== Sus scrofa 60S ribosomal protein L28 isoform X1 (XP_020950674.1) ==

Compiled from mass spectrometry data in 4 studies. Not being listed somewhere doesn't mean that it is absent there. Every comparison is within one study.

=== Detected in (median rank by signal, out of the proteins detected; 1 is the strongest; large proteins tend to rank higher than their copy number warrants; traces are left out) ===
  muscle satellite cells | rank 140 of 2700 (1 study)
  maxillary alveolar bone | rank 280 of 430 (1 study)
  skeletal muscle (upper arm) | rank 640 of 1600 (1 study)
  skeletal muscle | rank 880 of 1800 (2 studies, 640 to 1100)